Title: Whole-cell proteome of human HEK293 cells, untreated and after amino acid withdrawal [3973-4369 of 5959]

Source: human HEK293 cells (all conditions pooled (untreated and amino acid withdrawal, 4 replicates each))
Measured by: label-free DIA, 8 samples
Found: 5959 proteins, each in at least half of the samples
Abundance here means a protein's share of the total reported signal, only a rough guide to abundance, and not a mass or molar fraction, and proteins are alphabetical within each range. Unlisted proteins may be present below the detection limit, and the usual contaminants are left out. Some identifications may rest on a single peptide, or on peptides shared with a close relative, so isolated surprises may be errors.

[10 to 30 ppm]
AASS
ABCB7
ABCC4
ACOT2
ACY1
ADAM15
ADAM9
ADAT3
ADGRL2
ADPGK
AGAP3
AGPAT5
AGTRAP
AHCTF1
AHCYL2
AKAP13
AKAP9
AKT1
ALKBH4
ANAPC16
ANXA3
AP3M2
APAF1
ARHGAP35
ARHGAP5
ARHGEF10
ARHGEF12
ARL2
ASMTL
ATP13A1
ATP8B2
ATRX
B3GAT3
B4GALT6
B4GAT1
BAG4
BAIAP2
BASP1
BCKDHB
BCL10
BCL2L13
BCL9
BCS1L
BEND3
BIRC5
BRAF
BRCA2
BRD1
BRD9
BSDC1
C15orf40
CACNA2D1
CAMKK2
CAMSAP1
CAND2
CAPN7
CARMIL2
CBR3
CBX4
CBX8
CCNDBP1
CD276
CDC25C
CDK13
CDK16
CDK5RAP2
CDKN2AIP
CDR2
CEBPB
CEMIP
CEP55
CETN3
CHCHD1
CHUK
CIAO2A
CIT
CNN2
CNOT4
COBLL1
COG1
COL12A1
COX19
CPT2
CREG1
CRYGD
CTCF
CTNNB1
CWF19L2
CXorf38
DAG1
DAGLB
DBT
DCAF11
DCAF16
DCAF8
DEGS1
DENND10P1/DENND10
DHRS7B
DIS3L2
DNAJB12
DNAJB4
DNAJC13
DNAJC19
DST
DTL
DUSP12
DYRK1A
EAPP
EARS2
EDRF1
EGLN1
EHBP1
EIF4EBP2
ELMO2
ELOVL1
EML2
ENTR1
EPAS1
ESPL1
EXOC1
F11R
FAM118B
FAM241A
FASTKD5
FBRSL1
FCHO2
FECH
FEZ2
FLAD1
FLOT2
FOXO1
FTL
FXN
FYCO1
GCA
GDPGP1
GGA3
GINS1
GNB1L
GOLGA5
GPALPP1
GRK6
GRPEL2
GTF2H3
GTPBP10
HABP4
HAGH
HAUS1
HAUS4
HAUS5
HEATR5B
HIRA
HLCS
HMCES
HMMR
HNF4G
HOMER1
HOOK1
HOOK3
HSF1
HSPA12A
IER3IP1
IFRD1
IFT56
INF2
ING3
ING5
INO80C
INTS2
INTS4
INTS5
INTS9
IQCB1
IQGAP2
ITGAV
ITSN1
JADE1
JPH1
KAT6A
KATNB1
KCT2
KHDC4
KIF3A
KMT2D
KNL1
KNTC1
KPNA5
LDAH
LEMD3
LENG9
LGALS1
LIG4
LRCH3
LRRC57
MAGEB2
MAIP1
MAN2B1
MAP1A
MAP2K7
MAPK12
MB21D2
MCAT
MCM3AP
MCM9
MDP1
MED12
MED9
METTL14
METTL26
MIOS
MKKS
MLST8
MMS22L
MMUT
MOCS3
MPLKIP
MRPL35
MRPL48
MTARC2
MTIF2
MTMR9
MTSS2
MVD
MYSM1
NAA16
NAA30
NAA38
NAPRT
NARS2
NCKIPSD
NCOR1
NCOR2
NCR3LG1
NDE1
NFX1
NFXL1
NIPSNAP3A
NKX2-5
NRBF2
NSD2
NSUN6
NUDT1
NUDT10
OARD1
OIP5
OS9
OSBPL3
OSGEPL1
OTUD7B
P3H3
PAGR1
PALD1
PALLD
PANK4
PARVA
PDE6D
PHKG2
PIBF1
PIP4K2C
PKN1
PKP3
PLEKHA5
POLG
POLR2L
POLR3B
POLRMT
POMK
POTEI
PPP3CB
PPP3R1
PRKAB2
PRKACB
PRKD3
PRMT7
PRPF18
PTCD1
PTGES2
PTPN2
PTTG1
RAB33B
RAB34
RAB5B
RAD54L2
RAI1
RALB
RALGAPB
RAPH1
RAVER2
RECQL4
REEP4
RFT1
RFX1
RIOK2
RNF138
RNF149
RNF181
RPP40
RPTOR
SAP130
SCFD2
SCPEP1
SDR39U1
SENP1
SETD2
SH3BGRL2
SH3GL3
SHPRH
SIL1
SIRT5
SLC1A3
SLC25A10
SMC5
SMG7
SNCA
SOAT1
SP100
SPECC1L
SRBD1
SSBP3
SSR3
STAM2
STAU2
STK3
STX16
STX8
SUDS3
TACC1
TAF12
TAF2
TAF4
TAF5
TARBP1
TARBP2
TARS3
TBP
TERF2
TFB1M
TFB2M
THAP11
TIMM22
TIMM8B
TIPIN
TJAP1
TMBIM6
TMEM126B
TMEM181
TMEM30A
TMEM87A
TMEM9
TONSL
TOX4
TP53BP1
TRAF6
TRAPPC4
TSC2
TSC22D4
TTC38
TTL
TUBB1
TUBGCP6
TUT7
TYW3
UBAC1
UBE2H
UFC1
UQCRH
URM1
USP4
UTP11
VAV2
VIPAS39
VKORC1L1
VPS33A
VPS37B
VRK3
WASH6P
WDR45
WDR73
WDR81
WDR89
WLS
XRCC4
XXYLT1
XYLB
YAF2
YIPF4
ZC3H8
ZDHHC5
ZFAND6
ZFPL1
ZFYVE21
ZMYND8
ZNF503
ZNF574
ZNF687
ZNG1F/ZNG1C/ZNG1E/…
ZZEF1